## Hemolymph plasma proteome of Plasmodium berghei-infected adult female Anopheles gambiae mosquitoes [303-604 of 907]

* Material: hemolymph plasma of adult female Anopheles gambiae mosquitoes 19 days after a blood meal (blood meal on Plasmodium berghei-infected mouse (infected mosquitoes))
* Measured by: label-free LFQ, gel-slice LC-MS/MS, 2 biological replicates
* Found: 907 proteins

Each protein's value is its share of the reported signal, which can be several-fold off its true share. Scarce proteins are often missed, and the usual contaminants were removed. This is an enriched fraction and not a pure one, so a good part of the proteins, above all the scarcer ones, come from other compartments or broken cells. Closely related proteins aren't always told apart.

| symbol | protein name | amount (%) | detected in |
| --- | --- | --- | --- |
| AGAP001899 | fatty acid synthase, animal type | 0.028 | 2/2 |
| AGAP012032 | unspecified product | 0.028 | 2/2 |
| AGAP009998 | 40S ribosomal protein S11 | 0.028 | 2/2 |
| AGAP013109 | unspecified product | 0.028 | 2/2 |
| AGAP001037 | Xaa-Pro aminopeptidase | 0.027 | 2/2 |
| AGAP002008 | unspecified product | 0.027 | 2/2 |
| AGAP005095 | actin beta/gamma 1 | 0.027 | 2/2 |
| AGAP011777 | 40S ribosomal protein SA | 0.027 | 2/2 |
| AGAP008249 | Chaperonin containing TCP1 subunit 5 | 0.027 | 2/2 |
| AGAP003165 | Succinate-semialdehyde dehydrogenase I | 0.027 | 2/2 |
| AGAP011092 | polyadenylate-binding protein | 0.026 | 2/2 |
| AGAP001911 | 60S ribosomal protein L6 | 0.026 | 2/2 |
| AGAP003021 | Clathrin heavy chain | 0.026 | 2/2 |
| AGAP010216 | 60S ribosomal protein L25 | 0.026 | 1/2 |
| AGAP013112 | mRNA binding protein | 0.026 | 2/2 |
| AGAP010545 | unspecified product | 0.026 | 2/2 |
| AGAP004238 | Chaperonin containing TCP1 subunit 1 | 0.026 | 2/2 |
| AGAP005802 | 60S ribosomal protein L8 | 0.025 | 2/2 |
| AGAP009146 | unspecified product | 0.025 | 2/2 |
| AGAP010548 | Laminin IV type A domain-containing protein | 0.025 | 2/2 |
| AGAP012641 | aldose reductase | 0.024 | 2/2 |
| AGAP000367 | glyoxalase domain-containing protein 4 | 0.024 | 2/2 |
| AGAP003722 | annexin B10C | 0.024 | 2/2 |
| AGAP009694 | Chaperonin containing TCP1 subunit 2 | 0.024 | 2/2 |
| AGAP003194 | serine protease inhibitor (serpin) 8 | 0.024 | 2/2 |
| AGAP002759 | Chaperonin containing TCP1 subunit 3 | 0.024 | 2/2 |
| AGAP002764 | unspecified product | 0.024 | 2/2 |
| AGAP000672 | Obg-like ATPase 1 | 0.024 | 2/2 |
| AGAP008916 | 60S ribosomal protein L7 | 0.024 | 2/2 |
| AGAP004870 | tripeptidyl-peptidase II | 0.023 | 2/2 |
| AGAP003462 | protein arginine N-methyltransferase 1 | 0.023 | 2/2 |
| AGAP005956 | FGGY-family pentulose kinase | 0.023 | 2/2 |
| AGAP010588 | Chaperonin containing TCP1 subunit 8 | 0.023 | 2/2 |
| AGAP002413 | Basic leucine zipper and W2 domain-containing protein 1 | 0.022 | 2/2 |
| AGAP011729 | Nonspecific nucleoside hydrolase | 0.022 | 2/2 |
| AGAP011172 | cystathionine gamma-lyase | 0.022 | 2/2 |
| AGAP006570 | myo-inositol-1(or 4)-monophosphatase | 0.022 | 2/2 |
| AGAP012990 | 40S ribosomal protein S23 | 0.022 | 2/2 |
| AGAP004744 | succinyl-CoA ligase beta subunit | 0.022 | 2/2 |
| AGAP010139 | GMP synthase (glutamine-hydrolysing) | 0.022 | 2/2 |
| AGAP006448 | cAMP-dependent protein kinase regulator | 0.022 | 2/2 |
| AGAP004399 | phosphoglycerate mutase | 0.022 | 2/2 |
| AGAP013120 | chitinase | 0.022 | 2/2 |
| AGAP007580 | 60S ribosomal protein L18 | 0.022 | 2/2 |
| AGAP002055 | Beta-galactosidase | 0.022 | 2/2 |
| AGAP006096 | succinyl-CoA transferase | 0.022 | 2/2 |
| AGAP010056 | hexosaminidase | 0.022 | 2/2 |
| AGAP003532 | 40S ribosomal protein S3a | 0.022 | 2/2 |
| AGAP004653 | electron transfer flavoprotein subunit beta, mitochondrial | 0.021 | 2/2 |
| AGAP001279 | protein phosphatase 3, catalytic subunit | 0.021 | 2/2 |
| AGAP009221 | serine protease inhibitor (serpin) 5 | 0.021 | 2/2 |
| AGAP010257 | 60S ribosomal protein L13a | 0.021 | 2/2 |
| AGAP001365 | Peptidase S1 domain-containing protein | 0.021 | 2/2 |
| AGAP000053 | Mannose-6-phosphate isomerase | 0.021 | 2/2 |
| AGAP000756 | carboxypeptidase M | 0.021 | 2/2 |
| AGAP001151 | 14-3-3 protein epsilon | 0.021 | 2/2 |
| AGAP005576 | aspartyl-tRNA synthetase | 0.02 | 2/2 |
| AGAP004212 | calreticulin | 0.02 | 2/2 |
| AGAP011126 | spermidine synthase | 0.02 | 2/2 |
| AGAP002969 | asparaginyl-tRNA synthetase | 0.02 | 2/2 |
| AGAP002728 | Isocitrate dehydrogenase | 0.02 | 2/2 |
| AGAP012034 | CLIP domain-containing serine protease | 0.02 | 2/2 |
| AGAP001601 | Ser/Thr protein phosphatase/nucleotidase | 0.02 | 2/2 |
| AGAP010404 | glutathione S-transferase sigma class 1 | 0.02 | 2/2 |
| AGAP011505 | unspecified product | 0.02 | 2/2 |
| AGAP000534 | glutathione synthase | 0.019 | 2/2 |
| AGAP007549 | unspecified product | 0.019 | 2/2 |
| AGAP000705 | protein DJ-1 | 0.019 | 2/2 |
| AGAP002101 | isoleucyl-tRNA synthetase | 0.019 | 2/2 |
| AGAP005962 | unspecified product | 0.019 | 2/2 |
| AGAP013509 | carboxylesterase clade H, member 1 | 0.019 | 2/2 |
| AGAP010147 | myosin heavy chain | 0.019 | 2/2 |
| AGAP013181 | carboxypeptidase A | 0.019 | 2/2 |
| AGAP008051 | sensory appendage protein 1 | 0.019 | 2/2 |
| AGAP003398 | nucleosome-remodeling factor 38 kDa subunit | 0.019 | 2/2 |
| AGAP028049 | Carrier domain-containing protein | 0.019 | 2/2 |
| AGAP003769 | importin beta-3 | 0.018 | 2/2 |
| AGAP012138 | 60S ribosomal protein L21 | 0.018 | 2/2 |
| AGAP006193 | unspecified product | 0.018 | 2/2 |
| AGAP008000 | sepiapterin reductase | 0.018 | 2/2 |
| AGAP007043 | unspecified product | 0.018 | 2/2 |
| AGAP003077 | glutamyl aminopeptidase | 0.018 | 2/2 |
| AGAP011190 | eukaryotic translation initiation factor 2 subunit alpha | 0.018 | 2/2 |
| AGAP005103 | unspecified product | 0.018 | 2/2 |
| AGAP000526 | translation initiation factor 4B | 0.018 | 2/2 |
| AGAP003578 | aldehyde dehydrogenase (NAD+) | 0.018 | 2/2 |
| AGAP000622 | unspecified product | 0.018 | 2/2 |
| AGAP007505 | vitellogenic carboxypeptidase-like protein | 0.018 | 2/2 |
| AGAP028693 | 40S ribosomal protein S18 | 0.018 | 2/2 |
| AGAP003597 | histone-lysine N-methyltransferase SUV39H | 0.018 | 2/2 |
| AGAP001384 | protein kinase A | 0.018 | 2/2 |
| AGAP001910 | 40S ribosomal protein S3 | 0.018 | 2/2 |
| AGAP003015 | Argininosuccinate synthase | 0.018 | 2/2 |
| AGAP002347 | N-acetylglucosamine-6-phosphate deacetylase | 0.018 | 2/2 |
| AGAP004422 | 60S ribosomal protein L19 | 0.018 | 2/2 |
| AGAP002122 | 60S ribosomal protein L32 | 0.018 | 2/2 |
| AGAP005381 | hexosaminidase | 0.017 | 2/2 |
| AGAP004071 | fimbrin | 0.017 | 2/2 |
| AGAP005847 | hydroxymethylglutaryl-CoA synthase | 0.017 | 2/2 |
| AGAP009184 | unspecified product | 0.017 | 2/2 |
| AGAP005467 | vigilin | 0.017 | 2/2 |
| AGAP011166 | Serine/threonine-protein phosphatase | 0.017 | 2/2 |
| AGAP003869 | cytosol aminopeptidase | 0.017 | 2/2 |
| AGAP004002 | 60 kDa heat shock protein, mitochondrial precursor | 0.017 | 2/2 |
| AGAP002647 | phosphorylase kinase gamma subunit | 0.017 | 2/2 |
| AGAP004443 | glycogen synthase kinase 3 beta | 0.017 | 2/2 |
| AGAP010876 | molecular chaperone DnaK | 0.017 | 2/2 |
| AGAP007563 | unspecified product | 0.017 | 2/2 |
| AGAP010310 | eukaryotic peptide chain release factor subunit | 0.017 | 2/2 |
| AGAP005325 | unspecified product | 0.017 | 2/2 |
| AGAP011424 | 40S ribosomal protein S16 | 0.017 | 2/2 |
| AGAP012248 | ubiquitin carboxyl-terminal hydrolase 5/13 | 0.016 | 2/2 |
| AGAP011051 | aldehyde reductase | 0.016 | 2/2 |
| AGAP005947 | 40S ribosomal protein S13 | 0.016 | 2/2 |
| AGAP000720 | neuronal cell adhesion molecule | 0.016 | 2/2 |
| AGAP013166 | chitinase | 0.016 | 2/2 |
| AGAP001745 | 26S proteasome 26S non-ATPase subunit N2 | 0.016 | 2/2 |
| AGAP003592 | 60S ribosomal protein LP0 | 0.016 | 2/2 |
| AGAP009217 | CLIP-domain serine protease | 0.016 | 2/2 |
| AGAP002192 | isocitrate dehydrogenase (NAD+) | 0.016 | 2/2 |
| AGAP008632 | alpha-aminoadipic semialdehyde synthase | 0.016 | 2/2 |
| AGAP002340 | Eukaryotic translation initiation factor 3 subunit A | 0.016 | 2/2 |
| AGAP004192 | heat shock 70kDa protein 5 | 0.016 | 2/2 |
| AGAP012014 | ADP-ribosylation factor 1 | 0.016 | 2/2 |
| AGAP004096 | Serine/threonine-protein phosphatase 2A 56 kDa regulatory subunit epsilon | 0.016 | 2/2 |
| AGAP003124 | dihydropyrimidinase | 0.016 | 2/2 |
| AGAP005061 | 40S ribosomal protein S9 | 0.016 | 2/2 |
| AGAP005434 | vitellogenic carboxypeptidase-like protein | 0.016 | 2/2 |
| AGAP011182 | unspecified product | 0.015 | 2/2 |
| AGAP008013 | unspecified product | 0.015 | 2/2 |
| AGAP002015 | dynein heavy chain 1, cytosolic | 0.015 | 2/2 |
| AGAP010172 | protein phosphatase 2 (formerly 2A), catalytic subunit | 0.015 | 2/2 |
| AGAP006715 | serine/threonine-protein kinase OSR1/STK39 | 0.015 | 2/2 |
| AGAP005005 | AAA_28 domain-containing protein | 0.015 | 2/2 |
| AGAP007123 | sarcosine dehydrogenase | 0.015 | 2/2 |
| AGAP006220 | aldehyde oxidase | 0.015 | 2/2 |
| AGAP007454 | leucine-rich immune protein (Short) | 0.015 | 2/2 |
| AGAP010347 | copper-zinc superoxide dismutase 3 | 0.015 | 2/2 |
| AGAP007237 | Heme peroxidase 4 | 0.015 | 2/2 |
| AGAP011509 | carboxylesterase | 0.015 | 2/2 |
| AGAP004318 | CLIP-domain serine protease | 0.015 | 2/2 |
| AGAP012885 | Histone H4 | 0.015 | 2/2 |
| AGAP008988 | Glutamine synthetase | 0.015 | 2/2 |
| AGAP010420 | valyl-tRNA synthetase | 0.015 | 2/2 |
| AGAP007963 | Sarcoplasmic calcium-binding protein | 0.015 | 2/2 |
| AGAP004151 | protein phosphatase 5 | 0.015 | 2/2 |
| AGAP006904 | matrix metalloprotease 1 | 0.015 | 2/2 |
| AGAP004948 | duplex-specific nuclease | 0.015 | 2/2 |
| AGAP029545 | PPM-type phosphatase domain-containing protein | 0.015 | 2/2 |
| AGAP011895 | Uroporphyrinogen decarboxylase | 0.014 | 2/2 |
| AGAP001321 | unspecified product | 0.014 | 2/2 |
| AGAP012072 | lactoylglutathione lyase | 0.014 | 2/2 |
| AGAP013365 | unspecified product | 0.014 | 2/2 |
| AGAP007724 | glycogenin-1 | 0.014 | 2/2 |
| AGAP000315 | CLIP-domain serine protease | 0.014 | 2/2 |
| AGAP004739 | H/ACA ribonucleoprotein complex subunit 4 | 0.014 | 2/2 |
| AGAP001791 | unspecified product | 0.014 | 2/2 |
| AGAP011824 | thioredoxin peroxidase 4 | 0.014 | 2/2 |
| AGAP004158 | unspecified product | 0.014 | 2/2 |
| AGAP000399 | squid | 0.014 | 2/2 |
| AGAP004055 | 2-oxoglutarate dehydrogenase E2 component (dihydrolipoamide succinyltransferas | 0.014 | 2/2 |
| AGAP011183 | unspecified product | 0.014 | 2/2 |
| AGAP007243 | 26S proteasome regulatory subunit T6 | 0.014 | 2/2 |
| AGAP007088 | peptidyl-prolyl cis-trans isomerase B (cyclophilin B) | 0.014 | 2/2 |
| AGAP008345 | methionyl aminopeptidase | 0.014 | 2/2 |
| AGAP008965 | maltase | 0.014 | 2/2 |
| AGAP010421 | pyruvate dehydrogenase E1 component subunit beta | 0.014 | 2/2 |
| AGAP029602 | unspecified product | 0.014 | 2/2 |
| AGAP000010 | ethanolamine kinase | 0.014 | 2/2 |
| AGAP001312 | succinyl-CoA synthetase alpha subunit | 0.014 | 2/2 |
| AGAP013400 | unspecified product | 0.013 | 2/2 |
| AGAP004719 | CLIP-domain serine protease | 0.013 | 2/2 |
| AGAP003215 | 26S proteasome regulatory subunit T2 | 0.013 | 2/2 |
| AGAP002137 | unspecified product | 0.013 | 2/2 |
| AGAP007456 | leucine-rich immune protein (Short) | 0.013 | 2/2 |
| AGAP008193 | Nidogen (entactin) | 0.013 | 2/2 |
| AGAP011174 | 26S proteasome regulatory subunit T1 | 0.013 | 2/2 |
| AGAP009106 | CBM39 domain-containing protein | 0.013 | 2/2 |
| AGAP011158 | Kynurenine--oxoglutarate transaminase 3 isoform 1 | 0.013 | 2/2 |
| AGAP008297 | leucyl-tRNA synthetase | 0.013 | 2/2 |
| AGAP009486 | V-type H+-transporting ATPase 54 kD subunit | 0.013 | 2/2 |
| AGAP009310 | peptide chain release factor subunit 3 | 0.013 | 2/2 |
| AGAP002481 | 26S proteasome 26S non-ATPase subunit N1 | 0.013 | 2/2 |
| AGAP002346 | 40S ribosomal protein S14b | 0.013 | 2/2 |
| AGAP029760 | Clustered mitochondria protein homolog | 0.013 | 2/2 |
| AGAP001021 | dihydropyrimidine dehydrogenase (NADP+) | 0.013 | 2/2 |
| AGAP000313 | alanine-glyoxylate aminotransferase 2-like | 0.013 | 2/2 |
| AGAP000616 | 26S proteasome regulatory subunit T5 | 0.013 | 2/2 |
| AGAP012100 | 40S ribosomal protein S26 | 0.012 | 2/2 |
| AGAP001497 | Alpha-actinin, sarcomeric | 0.012 | 2/2 |
| AGAP002337 | Eukaryotic translation initiation factor 3 subunit D | 0.012 | 2/2 |
| AGAP009225 | Dimeric dihydrodiol dehydrogenase | 0.012 | 2/2 |
| AGAP011687 | 60S ribosomal protein L27 | 0.012 | 2/2 |
| AGAP009648 | 2-oxo-4-hydroxy-4-carboxy-5-ureidoimidazoline decarboxylase | 0.012 | 2/2 |
| AGAP003030 | Pyruvate dehydrogenase E1 component subunit alpha | 0.012 | 2/2 |
| AGAP007889 | UDP-N-acetylglucosamine pyrophosphorylase | 0.012 | 2/2 |
| AGAP004418 | unspecified product | 0.012 | 2/2 |
| AGAP004335 | filamin | 0.012 | 2/2 |
| AGAP009193 | glutathione S-transferase epsilon class 4 | 0.012 | 2/2 |
| AGAP011828 | Cathepsin L | 0.012 | 2/2 |
| AGAP012053 | alpha,alpha-trehalase | 0.012 | 2/2 |
| AGAP005462 | unspecified product | 0.012 | 2/2 |
| AGAP001600 | Ser/Thr protein phosphatase/nucleotidase | 0.012 | 2/2 |
| AGAP006780 | isovaleryl-CoA dehydrogenase | 0.012 | 2/2 |
| AGAP002541 | unspecified product | 0.012 | 2/2 |
| AGAP001606 | 5-oxoprolinase (ATP-hydrolysing) | 0.012 | 2/2 |
| AGAP001805 | 60S ribosomal protein L13 | 0.012 | 2/2 |
| AGAP004677 | methylenetetrahydrofolate dehydrogenase(NAD+) / 5,10-methenyltetrahydrofolate | 0.012 | 2/2 |
| AGAP005535 | 26S proteasome 26S non-ATPase subunit N5 | 0.012 | 2/2 |
| AGAP003652 | aldehyde dehydrogenase (NAD+) | 0.011 | 2/2 |
| AGAP004725 | Eukaryotic translation initiation factor 3 subunit C | 0.011 | 2/2 |
| AGAP004146 | Ras-related protein Rab-1A | 0.011 | 2/2 |
| AGAP000278 | odorant-binding protein 9 | 0.011 | 1/2 |
| AGAP003003 | tyrosyl-tRNA synthetase | 0.011 | 2/2 |
| AGAP002270 | CLIP-domain serine protease | 0.011 | 2/2 |
| AGAP006327 | leucine-rich immune protein (Short) | 0.011 | 2/2 |
| AGAP001512 | glutamate--cysteine ligase catalytic subunit | 0.011 | 2/2 |
| AGAP001256 | 3-phosphoadenosine 5-phosphosulfate synthase | 0.011 | 2/2 |
| AGAP000412 | unspecified product | 0.011 | 2/2 |
| AGAP001928 | nucleosome assembly protein 1-like 1 | 0.011 | 2/2 |
| AGAP011204 | aubergine | 0.011 | 2/2 |
| AGAP010933 | 40S ribosomal protein S19 | 0.011 | 2/2 |
| AGAP008403 | unspecified product | 0.011 | 2/2 |
| AGAP009783 | short/branched chain acyl-CoA dehydrogenase | 0.011 | 2/2 |
| AGAP012703 | takeout 2 | 0.011 | 2/2 |
| AGAP010723 | DUF89 domain-containing protein | 0.011 | 2/2 |
| AGAP009056 | CHK domain-containing protein | 0.011 | 2/2 |
| AGAP002534 | dihydropteridine reductase | 0.011 | 2/2 |
| AGAP009970 | Cullin-associated NEDD8-dissociated protein 1 | 0.011 | 2/2 |
| AGAP002338 | vacuolar protein sorting 29 | 0.011 | 2/2 |
| AGAP009348 | unspecified product | 0.011 | 2/2 |
| AGAP008516 | nicotinate phosphoribosyltransferase | 0.011 | 2/2 |
| AGAP001325 | peroxiredoxin 5, atypical 2-Cys peroxiredoxin | 0.011 | 2/2 |
| AGAP002350 | troponin T, fast skeletal muscle | 0.011 | 2/2 |
| AGAP000385 | unspecified product | 0.011 | 2/2 |
| AGAP009213 | serine protease inhibitor (serpin) 16 | 0.011 | 2/2 |
| AGAP003721 | annexin B10B | 0.011 | 2/2 |
| AGAP003397 | Similar to ATP-dependent RNA helicase dbp5 | 0.011 | 2/2 |
| AGAP001299 | mannose-1-phosphate guanylyltransferase | 0.01 | 2/2 |
| AGAP007523 | myosin heavy chain | 0.01 | 2/2 |
| AGAP006952 | tRNA threonylcarbamoyladenosine biosynthesis protein KAE1 | 0.01 | 2/2 |
| AGAP010917 | carboxylesterase | 0.01 | 2/2 |
| AGAP006139 | vacuolar protein sorting 26 | 0.01 | 2/2 |
| AGAP002731 | protein prenyltransferase alpha subunit repeat containing protein 1 | 0.01 | 2/2 |
| AGAP007203 | DE-cadherin | 0.01 | 2/2 |
| AGAP001951 | butyryl-CoA dehydrogenase | 0.01 | 2/2 |
| AGAP004502 | Serine/threonine-protein phosphatase 2A 55 kDa regulatory subunit B alpha isoform | 0.01 | 2/2 |
| AGAP009082 | Probable 26S proteasome non-ATPase regulatory subunit 3 | 0.01 | 2/2 |
| AGAP000481 | cyanogenic beta-glucosidase | 0.01 | 2/2 |
| AGAP011322 | fibulin 2 | 0.01 | 2/2 |
| AGAP002879 | cathepsin F | 0.01 | 2/2 |
| AGAP004164 | glutathione S-transferase delta class 1 | 0.01 | 2/2 |
| AGAP006130 | Eukaryotic translation initiation factor 3 subunit L | 0.01 | 2/2 |
| AGAP011060 | calcium binding protein 39 | 0.01 | 2/2 |
| AGAP004031 | mitochondrial electron transfer flavoprotein subunit alpha | 0.01 | 2/2 |
| AGAP001319 | 5-nucleotidase domain-containing protein 1 | 0.01 | 2/2 |
| AGAP003097 | yellow protein | 0.01 | 2/2 |
| AGAP028157 | ML domain-containing protein | 0.01 | 2/2 |
| AGAP000739 | 40S ribosomal protein S10 | 0.01 | 2/2 |
| AGAP000541 | 40S ribosomal protein S15a | 0.01 | 2/2 |
| AGAP000325 | lysyl-tRNA synthetase, class II | 0.0099 | 2/2 |
| AGAP012590 | MutT domain protein-like protein | 0.0099 | 2/2 |
| AGAP004786 | Pyruvate dehydrogenase E1 component subunit alpha | 0.0099 | 2/2 |
| AGAP002761 | 3-methylcrotonyl-CoA carboxylase beta subunit | 0.0099 | 2/2 |
| AGAP001273 | karyopherin (importin) alpha 4 | 0.0098 | 2/2 |
| AGAP004317 | CLIP-domain serine protease | 0.0098 | 2/2 |
| AGAP009075 | ATP-dependent RNA helicase UAP56/SUB2 | 0.0098 | 2/2 |
| AGAP006186 | Calcium-transporting ATPase sarcoplasmic/endoplasmic reticulum type | 0.0098 | 2/2 |
| AGAP003236 | unspecified product | 0.0098 | 2/2 |
| AGAP011223 | Fibrinogen C-terminal domain-containing protein | 0.0097 | 2/2 |
| AGAP005306 | calcium/calmodulin-dependent protein kinase I | 0.0097 | 2/2 |
| AGAP003047 | ATP-dependent RNA helicase | 0.0097 | 2/2 |
| AGAP012140 | Eukaryotic translation initiation factor 3 subunit B | 0.0097 | 2/2 |
| AGAP011797 | unspecified product | 0.0097 | 2/2 |
| AGAP002468 | 60S ribosomal protein L26 | 0.0096 | 2/2 |
| AGAP001026 | carboxypeptidase A | 0.0096 | 2/2 |
| AGAP006743 | unspecified product | 0.0096 | 2/2 |
| AGAP007125 | glutamate-rich WD repeat-containing protein 1 | 0.0095 | 2/2 |
| AGAP005929 | pyridoxine kinase | 0.0095 | 2/2 |
| AGAP029978 | unspecified product | 0.0095 | 2/2 |
| AGAP008803 | unspecified product | 0.0094 | 2/2 |
| AGAP010267 | glutaminyl-tRNA synthetase | 0.0094 | 2/2 |
| AGAP001419 | unspecified product | 0.0093 | 2/2 |
| AGAP009135 | ATP-dependent RNA helicase DDX6/DHH1 | 0.0093 | 2/2 |
| AGAP009591 | formyltetrahydrofolate dehydrogenase | 0.0092 | 2/2 |
| AGAP005282 | guanine deaminase | 0.0091 | 2/2 |
| AGAP003742 | regulator of chromosome condensation | 0.0091 | 2/2 |
| AGAP003219 | unspecified product | 0.009 | 2/2 |
| AGAP000300 | Bifunctional pyrimidine biosynthesis protein (PyrABCN) | 0.009 | 2/2 |
| AGAP029733 | Aldo_ket_red domain-containing protein | 0.009 | 2/2 |
| AGAP007299 | unspecified product | 0.009 | 2/2 |
| AGAP002518 | delta-1-pyrroline-5-carboxylate synthetase | 0.009 | 2/2 |
| AGAP011133 | Inosine-5-monophosphate dehydrogenase | 0.009 | 2/2 |
| AGAP003136 | 2-oxoisovalerate dehydrogenase E1 component, alpha subunit | 0.0089 | 2/2 |
| AGAP004887 | 40S ribosomal protein S17 | 0.0089 | 2/2 |
| AGAP003768 | 40S ribosomal protein S2 | 0.0088 | 2/2 |
| AGAP006942 | Importin-4 | 0.0088 | 2/2 |
| AGAP012379 | Bis(5-adenosyl)-triphosphatase | 0.0088 | 2/2 |
| AGAP012401 | Aamy domain-containing protein | 0.0087 | 2/2 |
| AGAP007421 | unspecified product | 0.0087 | 2/2 |
| AGAP002594 | apolipoprotein D | 0.0087 | 2/2 |
| AGAP006225 | aldehyde oxidase | 0.0086 | 2/2 |